**FZD6, Frizzled-6, Homo sapiens**

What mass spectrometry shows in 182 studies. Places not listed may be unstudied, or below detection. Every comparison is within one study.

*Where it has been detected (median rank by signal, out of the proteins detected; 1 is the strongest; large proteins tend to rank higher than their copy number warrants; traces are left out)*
  PEO1 cells | no. 290 of 6300 (1 study)
  OV231 cells | no. 910 of 7200 (1 study)
  prostate | no. 370 of 720 (1 study)
  OV81.2 cells | no. 1300 of 7200 (1 study)
  JJN-3 cells | no. 2300 of 8400 (1 study)
  NCI-H1568 cells | no. 2300 of 7200 (1 study)
  1321N1 cells | no. 2900 of 11000 (1 study)
  N/TERT-1 keratinocytes | no. 2400 of 6900 (1 study)
  MRC-5 cells | no. 2200 of 5900 (1 study)
  ARPE-19 cells | no. 2800 of 8300 (1 study)
  MRC-5 cells (Homo sapiens with Simian adenovirus Y25 with Severe acute respiratory syndrome coronavirus 2) | no. 2400 of 5900 (1 study)
  NCI-H660 cells | no. 3200 of 9500 (1 study)
  Panc 10.05 cells | no. 2500 of 5500 (1 study)
  OVCAR-3 cells | no. 3300 of 8700 (2 studies, 520 to 6000)
  bronchial epithelial cells | no. 2700 of 5500 (1 study)
  IMR-90 cells | no. 3200 of 7500 (1 study)
  keratinocytes | no. 2400 of 4300 (1 study)
  BxPC-3 cells | no. 2200 of 3400 (2 studies)
  Hs 578T cells | no. 2900 of 5800 (1 study)
  blood outgrowth endothelial cells | no. 3600 of 8300 (1 study)
  A549 cells (Homo sapiens with Simian adenovirus Y25 with Severe acute respiratory syndrome coronavirus 2) | no. 3200 of 6400 (1 study)
  HT-1080 cells | no. 3700 of 8500 (2 studies, 3200 to 4100)
  fibroblasts | no. 3400 of 7300 (3 studies, 2500 to 3900)
  low-grade serous ovarian carcinoma cell lines | no. 3000 of 5500 (1 study)
  MCF7 and T47D cells | no. 3500 of 7400 (1 study)
  fibroblasts (Homo sapiens with Human betaherpesvirus 5) | no. 3400 of 6900 (1 study)
  bronchial epithelial cells (Homo sapiens with Severe acute respiratory syndrome coronavirus 2) | no. 3000 of 5400 (1 study)
  aortic smooth muscle cells | no. 2900 of 5300 (1 study)
  RKO cells | no. 3500 of 7300 (3 studies, 2500 to 5000)
  SU.86.86 cells | no. 3700 of 7900 (1 study)
  KYSE-270 cells | no. 3800 of 8300 (1 study)
  HaCaT cells | no. 3600 of 7500 (4 studies, 2000 to 6300)
  endothelial colony forming cells | no. 3800 of 8300 (1 study)
  PC-3 cells | no. 3600 of 7500 (3 studies, 3300 to 4200)
  D283 Med cells | no. 4100 of 9600 (1 study)
  LM2 cells | no. 3600 of 7400 (1 study)
  H441 cells | no. 3200 of 5500 (2 studies, 2000 to 4300)
  bronchial epithelial cells (Homo sapiens with Severe acute respiratory syndrome-related coronavirus) | no. 3200 of 5400 (1 study)
  NCI-H929 cells | no. 4000 of 8500 (1 study)
  COR-L24 cells | no. 4000 of 8500 (1 study)
  KBM-7 cells | no. 3800 of 7500 (1 study)
  mesenchymal stem cells | no. 3600 of 6800 (1 study)
  A431 cells | no. 4000 of 8000 (2 studies, 3000 to 4900)
  KM12 cells | no. 2900 of 4300 (1 study)
  SK-MEL-28 cells | no. 4700 of 11000 (1 study)
  GAMG cells | no. 3800 of 7000 (2 studies, 3500 to 4100)
  HCT116 cells | no. 4000 of 7800 (9 studies, middle half 3600 to 4500)
  proximal tubular epithelial cells | no. 3700 of 6400 (1 study)
  liver endothelial cells | no. 4200 of 8400 (1 study)
  LNCaP cells | no. 4400 of 8800 (1 study)
  fibroblasts (Homo sapiens with Murine respirovirus) | no. 4000 of 7300 (1 study)
  MDA-MB-231 cells | no. 4100 of 7700 (7 studies, 1700 to 6500)
  cardiac endothelial cells | no. 4400 of 8400 (1 study)
  BT-20 cells | no. 4300 of 8100 (1 study)
  kidney tubular epithelial cells | no. 4600 of 9200 (1 study)
  HPAC cells | no. 3800 of 6100 (1 study)
  MDA-MB-468 cells | no. 4600 of 8800 (2 studies, 4000 to 5100)
  aortic endothelial cells | no. 4600 of 8600 (1 study)
  lung endothelial cells | no. 4600 of 8500 (1 study)
  cultured breast cell line | no. 4200 of 6900 (1 study)
  A549 cells | no. 4300 of 7400 (6 studies, 3100 to 5300)
  MCF-7 cells | no. 4300 of 7400 (11 studies, middle half 3900 to 4900)
  22Rv1 cells | no. 4300 of 7300 (1 study)
  DU145 cells | no. 4000 of 6200 (2 studies, 3900 to 4000)
  HFFF-TERT fibroblasts (Homo sapiens with human cytomegalovirus) | no. 4300 of 7300 (1 study)
  HT-29 cells | no. 4600 of 8000 (2 studies, 4200 to 4900)
  tumor | no. 4100 of 6200 (1 study)
  U-87 MG cells | no. 4600 of 7900 (2 studies, 4100 to 5100)
  Ishikawa cells | no. 4300 of 6800 (1 study)
  hTERT RPE-1 cells | no. 4400 of 7100 (1 study)
  kidney endothelial cells | no. 4800 of 8500 (1 study)
  cervical squamous cell carcinoma cells | no. 4200 of 6300 (1 study)
  MelJuSo cells | no. 4300 of 6700 (1 study)
  Huh7 cells | no. 5000 of 9000 (2 studies, 4400 to 5600)
  HFFF-TERT fibroblasts (Homo sapiens with Vaccinia virus) | no. 4400 of 6900 (2 studies, 3700 to 5100)
  skin organoid epidermis | no. 4500 of 7100 (1 study)
  HUVEC | no. 4900 of 8500 (1 study)
  urothelial cells | no. 4700 of 7500 (1 study)
  LNCaP AI cells | no. 4500 of 6700 (1 study)
  brain endothelial cells | no. 5000 of 8500 (1 study)
  HFFF-TERT fibroblasts | no. 4500 of 6900 (2 studies, 3900 to 5100)
  SNU-C5 cells (Homo sapiens with Escherichia coli) | no. 5200 of 9100 (1 study)
  HaCaT cells (Homo sapiens with Human alphaherpesvirus 1) | no. 4400 of 6600 (1 study)
  glioblastoma cells | no. 4600 of 7200 (1 study)
  valve interstitial cells | no. 4800 of 7600 (1 study)
  SNU-C5 cells | no. 4900 of 8000 (1 study)
  placenta barrier model | no. 4700 of 7200 (1 study)
  ovarian tumor | no. 4800 of 7700 (2 studies, 4300 to 5300)
  Ewing sarcoma cells | no. 4700 of 7300 (1 study)
  A375 cells | no. 4800 of 7500 (2 studies, 4200 to 5400)
  iPSC-derived retinal pigment epithelium | no. 4800 of 7600 (1 study)
  MCF10A cells | no. 4700 of 7300 (4 studies, 3000 to 6500)
  urothelial cells (Homo sapiens with BK polyomavirus) | no. 4900 of 7500 (1 study)
  U2OS cells | no. 4900 of 7400 (5 studies, 2900 to 5400)
  gastric cancer cell lines | no. 4900 of 7500 (1 study)
  organotypic epidermis | no. 4700 of 6700 (1 study)
  A-498 cells | no. 5000 of 7400 (1 study)
  HepG2 cells | no. 5200 of 8200 (1 study)
  WM239A cells | no. 4900 of 7200 (1 study)
  iPSC-derived cardiomyocytes | no. 6200 of 11000 (1 study)
  BT-549 cells | no. 5200 of 7500 (1 study)
  HEK293 cells | no. 5700 of 8900 (5 studies, 4700 to 7200)
  SH-SY5Y cells | no. 5600 of 8400 (1 study)
  LPS141 cells | no. 5500 of 8200 (1 study)
  LS180 cells | no. 6700 of 11000 (1 study)

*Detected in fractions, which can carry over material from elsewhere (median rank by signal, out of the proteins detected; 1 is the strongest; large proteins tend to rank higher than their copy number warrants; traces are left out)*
  HaCaT cells, cell surface | no. 90 of 1100 (1 study)
  HFFF-TERT fibroblasts, cell surface | no. 320 of 1900 (2 studies, 240 to 410)
  N/TERT keratinocytes, cell surface | no. 420 of 2800 (1 study)
  colorectal cancer organoids, culture medium | no. 640 of 3700 (1 study)
  TOM-1 cells, cell surface | no. 540 of 2300 (1 study)
  BxPC-3 cells, culture medium | no. 610 of 2600 (1 study)
  T128 cells, cell surface | no. 810 of 2800 (1 study)
  plasma cells, cell surface | no. 960 of 3500 (1 study)
  LS1034 cells, culture medium | no. 1500 of 5700 (1 study)

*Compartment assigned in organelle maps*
  plasma membrane | HCC827 cells, NCI-H322 cells, HEK293 cells, THP-1 cells

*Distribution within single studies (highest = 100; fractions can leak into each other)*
  upper aerodigestive tract cancer cell lines 100, esophagus cancer cell lines 72, central nervous system cancer cell lines 65, prostate cancer cell lines 60, down to haematopoietic and lymphoid cancer cell lines 18
  LCC2 cells 100, MCF7 cells 85, HCC1954 cells 83, HCC1937 cells 75, down to SK-BR-3 cells 39
  HCC1419 cells 100, HCC38 cells 68, HCC1143 cells 68, BT-20 cells 64, down to T47D cells 29
  RKO cells 100, HT-29 cells 45, induced pluripotent stem cells 12
  TOM-1 cells cell surface 100, BV-173 cells cell surface 37, SUP-B15 cells cell surface 12
  CCRF-CEM cells 100, COG-LL-317 cells 94, RPMI-8402 cells 82, MOLT-4 cells 79, down to SEM cells 12
  CAL-33 cells 100, Jurkat cells 8, HEK293T cells 6, SK-N-AS cells 5
  Panc 10.05 cells 100, HPAC cells 44, SW1990 cells 15, PANC-1 cells 11, down to AsPC-1 cells 1

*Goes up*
  1% O2 vs 20% O2 for 7 days [primary human coronary artery endothelial cells cultured for 7 days]: 3.1-fold (n=5)
  Torin plus ATR inhibitor vs Torin alone [cultured human cells (FamC set)]: 1.3-fold (n=4)
  embryoid body differentiation vs undifferentiated stem cells [embryoid bodies differentiated from human H9 embryonic stem cells vs human H9 embryonic stem cells]: 1.4-fold (n=3)
  embryoid body differentiation vs undifferentiated stem cells [embryoid bodies differentiated from human HS980 embryonic stem cells vs human HS980 embryonic stem cells]: 2.3-fold (n=3)
  V8 protease (24 h) vs vehicle control [culture medium of human HaCaT keratinocytes]: 2.3-fold (n=5)
  chloroquine vs untreated [human Hap1 cells]: 3.3-fold (n=2)
  chloroquine vs untreated, both DDI2 knockout [human Hap1 cells]: 2.3-fold (n=2)
  abasic-modified miR-34a vs negative control siRNA [human HEK293T cells]: 1.4-fold (n=5)
  10 mM FAC vs untreated [human Huh7 hepatoma cells]: 1.6-fold (n=4)
  10 mM FAC with copper vs untreated [human Huh7 hepatoma cells]: 1.5-fold (n=4)
  induced hepatocytes vs iPSCs, both control [induced hepatocytes differentiated from human iPSCs in culture vs human induced pluripotent stem cells]: 2.2-fold (n=5)
  iPSC-derived endothelial cells (day 21) vs undifferentiated iPSCs [human iPSC-derived endothelial cells vs human induced pluripotent stem cells]: quantified only in iEC (n=3)
  day 17 of differentiation vs day 0 [human induced pluripotent stem cells differentiated into keratinocytes in culture]: 6.1-fold (n=5)
  day 7 of differentiation vs day 0 iPSCs [human Ff-I01 iPSCs differentiated into hepatocyte-like cells in 2D culture]: 2.1-fold (n=3)
  day 9 of differentiation vs day 0 iPSCs [human Ff-I01 iPSCs differentiated into hepatocyte-like cells in 2D culture]: 1.9-fold (n=3)
  day 11 of differentiation vs day 0 iPSCs [human Ff-I01 iPSCs differentiated into hepatocyte-like cells in 2D culture]: 6.5-fold (n=3)
  day 13 of differentiation vs day 0 iPSCs [human Ff-I01 iPSCs differentiated into hepatocyte-like cells in 2D culture]: 6.8-fold (n=3); this study has 2 more such comparisons
  pitavastatin (24 h) vs DMSO, in BRAF-inhibitor resistant cells [human K029A melanoma cells]: 1.3-fold (n=3)
  differentiation day 1 (24 h) vs proliferating myoblasts (day -1) [immortalized human KM155C25 skeletal muscle satellite cells]: 1.5-fold (n=3)
  squamous cell carcinoma vs adenocarcinoma [early-stage non-small cell lung cancer tumours]: 1.5-fold (n=32)
  ruxolitinib vs untreated, both in hypoxia (1% O2) [mitochondria isolated from human MCF-7 cells]: 1.6-fold
  palbociclib (7 days) vs DMSO, in serum-containing medium [human MDA-MB-231 breast cancer cells]: 1.5-fold (n=2)
  JPH203 plus MK-2206 vs JPH203 alone [human MIA PaCa-2 pancreatic cancer cells]: 1.6-fold (n=3)
  DOT1L inhibitor plus EZH2 inhibitor vs DMSO [human OCI-Ly18 diffuse large B cell lymphoma cells]: 2.7-fold (n=4)
  RMC-7977 (168 h) vs DMSO [human PANC-1 pancreatic cancer cells]: 2-fold (n=3)
  chloroquine vs untreated [small extracellular vesicles from human triple-negative breast cancer cells]: 1.5-fold (n=3)
  chloroquine vs untreated, both in MAP1LC3B knockout [small extracellular vesicles from human triple-negative breast cancer cells]: 1.5-fold (n=2)
  2% DMSO vs N2B27 medium without DMSO [human naive pluripotent stem cells differentiated in 2D culture toward trophectoderm]: 2.1-fold
  CKD stage 5 vs healthy controls [urine of adult people]: quantified only in CKD stage 5 (n=6)
  CKD stage 5 vs CKD stage 1 [urine of adult people]: 4.1-fold (n=9)
  100 mM ethanol for 48 h vs untreated [human VL-17A cells (HepG2 derivative overexpressing alcohol dehydrogenase and CYP2E1)]: 2.1-fold (n=5)

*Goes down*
  22Rv1 prostate cancer cells vs benign RWPE-1 cells, both in MEM [human 22Rv1 prostate cancer cells vs human RWPE-1 benign prostate epithelial cells]: 1.8-fold (n=3)
  influenza A virus infection (18 h) vs mock [human A549 cells]: 1.9-fold (n=3)
  DZNep vs vehicle, SARS-CoV-2 infected [human A549-ACE2 cells]: quantified only in SARS-CoV-2 vehicle (n=4)
  osteogenic induction for 14 days vs growth medium (day 0), mock control cells [human ASC/TERT1 adipose-derived mesenchymal stem cells carrying an empty vector]: 2-fold (n=3)
  osteogenic induction for 14 days vs growth medium (day 0), control shRNA cells [human ASC/TERT1 adipose-derived mesenchymal stem cells carrying a control shRNA vector]: 2.1-fold (n=3)
  SARS-CoV-2 infection (24 h) vs mock [human Calu-3 cells]: 1.3-fold (n=3)
  STIL vs FOXJ1-negative epithelium [laser-microdissected epithelial cells from human fallopian tube lesions and high-grade serous carcinoma]: 2-fold (n=8)
  CB039 (24 h) vs DMSO [human HCT-116 colon cancer cells]: 1.8-fold (n=4)
  CB093 (24 h) vs DMSO [human HCT-116 colon cancer cells]: 1.5-fold (n=4)
  indisulam (24 h) vs DMSO [human HCT116 cells]: 3.4-fold (n=6)
  BI03058451 (1 µM, 24 h) vs DMSO [human HEK293 cells]: 1.9-fold (n=3)
  cycloheximide (100 µg/ml, 24 h) vs DMSO [human HEK293 cells]: 2-fold (n=3)
  CC-885 (1 µM, 24 h) vs DMSO [human HEK293 cells]: 1.8-fold (n=3)
  MLN4924 vs DMSO in complete medium [human HEK293T cells]: 2.9-fold (n=4)
  narciclasine (24 h) vs DMSO [human HMC3 microglial cells]: 2.2-fold (n=3)
  NCGC-6782 (1 µM, 24 h) vs DMSO [human HT-1080 cells]: 2.3-fold (n=4)
  iPSC 201B7 vs parental dermal fibroblasts [human induced pluripotent stem cells 201B7 vs human dermal fibroblasts HDF1388 in culture]: 3.4-fold (n=3)
  day 3 of neuronal differentiation vs undifferentiated iPSCs [human KOLF2.1J iPSCs differentiated into neurons in culture]: 3.7-fold (n=5)
  LNCaP prostate cancer cells vs benign RWPE-1 cells, both in MEM [human LNCaP prostate cancer cells vs human RWPE-1 benign prostate epithelial cells]: 2.7-fold (n=3)
  10 nM R1881 vs ethanol vehicle [human LNCaP cells grown in charcoal-stripped serum medium]: 1.8-fold (n=3)
  compound T (48 h) vs DMSO [human LNCaP cells]: 1.8-fold (n=3)
  STARD7 shRNA knockdown vs control shRNA [human MCF7 breast cancer cells]: 1.7-fold (n=3)
  tamoxifen-resistant (TAMR) vs parental, both serum-starved and unstimulated [human MCF7 breast cancer cells]: 1.8-fold (n=3)
  palbociclib (7 days) vs DMSO [serum-free culture medium of human MDA-MB-231 breast cancer cells]: 1.4-fold (n=3)
  compound T (48 h) vs DMSO [human PC3 cells]: 1.7-fold (n=3)
  JNJ-64619178 plus indisulam (96 h) vs DMSO [human PSN1 pancreatic cancer cells]: 1.9-fold (n=8)
  12 h after enzymatic dissociation vs undissociated monolayer [human induced pluripotent stem cell-derived retinal pigment epithelium monolayers]: 1.5-fold (n=3)
  hypoxia vs normoxia, both at pH 6.4 [human SW1222 colorectal cancer cells]: 3-fold (n=3)
  acidic pH 6.4 vs pH 7.4, both in hypoxia [human SW1222 colorectal cancer cells]: 2.6-fold (n=3)
  10 µM ALGERNON (72 h) vs untreated [human U251 glioblastoma cells]: 1.6-fold (n=3)
  H2O2 (60 min) vs untreated [chromatin fraction of human U2OS cells]: 1.9-fold (n=4)

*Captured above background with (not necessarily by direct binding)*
  HA-SARS-CoV ORF8 pull-down vs control pull-down [anti-HA pull-downs from human A549 cells expressing HA-tagged viral proteins]: quantified only in SARS ORF8 (n=4)
  anti-PD-L1 proximity biotinylation pull-down vs IgG1 isotype control [streptavidin pull-downs of surface proximity-biotinylated proteins from human BLM melanoma cells]: 3.2-fold (n=3)
  biotinylated glycoproteins vs non-biotinylated background, TECPR2 mutant cells [cell surface of human 293T cells]: 200-fold (n=4)
  FLAG-USP19 pull-down vs FLAG-MXRA8 pull-down [anti-FLAG pull-downs from human HEK293T cells]: quantified only in USP19 bait (n=4)
  TurboID-TMEM120A vs TurboID-NES [streptavidin pull-downs from ER membrane fractions of human HEK293T cells treated with oleic acid]: 25-fold (n=3)
  anti-AAK1 IP from wild-type vs AAK1 knockout cells [anti-AAK1 immunoprecipitates from human hTERT RPE1 cells]: quantified only in wild-type IP (n=4)
  GFP-TSPN6 pull-down vs GFP alone [anti-GFP pull-downs from human MCF-7 cells overexpressing GFP-tagged proteins vs anti-GFP pull-downs from human MCF-7 cells overexpressing GFP]: quantified only in GFP-TSPN6 (n=4)
  endocytosed biotinylated capture vs control capture, hypoxia [streptavidin pull-downs from patient-derived glioblastoma culture U3047MG]: quantified only in Endocytosed hypoxia (n=3)

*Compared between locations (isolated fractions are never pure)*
  blood outgrowth endothelial cells vs umbilical vein endothelial cells, both untreated [Homo sapiens]: 1.9-fold higher (n=3)
  isolated cerebral vessels vs bulk cortical tissue [cortical brain tissue of healthy adult humans]: quantified only in Isolated vessels (n=4)
  RKO cells vs iPSCs [Homo sapiens]: 8.1-fold higher (n=3)

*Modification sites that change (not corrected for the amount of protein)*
  S526 phosphorylation (O60353): 10% serum (10 min) vs untreated [human cardiac myocytes (HCM) in culture]: 3.7-fold higher (n=4)
  S526 phosphorylation (O60353): 10% serum (10 min) vs untreated [human ML-1 cells]: 2.5-fold lower (n=4)
  S620 phosphorylation (O60353): cisplatin for 24 h vs untreated, V5-CT45 cells [human OVCAR5 ovarian cancer cells]: 2.3-fold higher (n=4)
  S620 phosphorylation (O60353): vvDD-IL2 vaccinia virus infection vs mock [human PANC-1 pancreatic carcinoma cells]: 1.4-fold higher (n=4)
  S620 and/or S624 phosphorylation (O60353): monkeypox virus infection (24 h) vs mock [human foreskin fibroblast HFF-1 cells]: quantified only in MPXV 24 h (n=5)
  S624 phosphorylation (O60353): CT45 siRNA vs control siRNA, carboplatin [human 59M ovarian cancer cells]: 1.6-fold lower (n=4)
  S624 phosphorylation (O60353): 10% serum (10 min) vs untreated [human HaCaT cells]: 7.4-fold lower (n=4)
  S624 phosphorylation (O60353): cisplatin for 24 h vs untreated, V5-CT45 cells [human OVCAR5 ovarian cancer cells]: quantified only in CT45 cisplatin 24h (n=4)
  S626 phosphorylation (O60353): 10% serum (10 min) vs untreated [human HaCaT cells]: 82-fold lower (n=4)
  S629 phosphorylation (O60353): 10% serum (10 min) vs untreated [human cardiac myocytes (HCM) in culture]: 4.1-fold lower (n=4)
  S629 phosphorylation (O60353): vvDD-IL2 vaccinia virus infection vs mock [human PANC-1 pancreatic carcinoma cells]: 1.3-fold higher (n=4)
  S643 phosphorylation (O60353): DYRK1B-SFB overexpression (doxycycline, 36 h) vs DYRK1B control line [human RPE1 epithelial cells]: 1.4-fold higher (n=2)
  S653 phosphorylation (O60353): cisplatin for 24 h vs untreated, V5-CT45 cells [human OVCAR5 ovarian cancer cells]: 2.5-fold lower (n=4)
  S653 phosphorylation (O60353): okadaic acid vs untreated [human retinal pigment epithelial cells]: 1.3-fold lower (n=3)
  S653 phosphorylation (O60353): LB-100 (4 µM, 12 h) vs untreated [human SW-480 colorectal adenocarcinoma cells]: 1.7-fold lower (n=4)
  S683 phosphorylation (O60353): Salmonella infection for 2 h vs 30 min [human HCT116 cells]: 1.7-fold higher (n=3)
  S683 phosphorylation (O60353): 10% serum (10 min) vs untreated [human ML-1 cells]: 6-fold lower (n=4)
  T607 phosphorylation (O60353): vvDD-IL2 vaccinia virus infection vs mock [human PANC-1 pancreatic carcinoma cells]: 1.6-fold higher (n=4)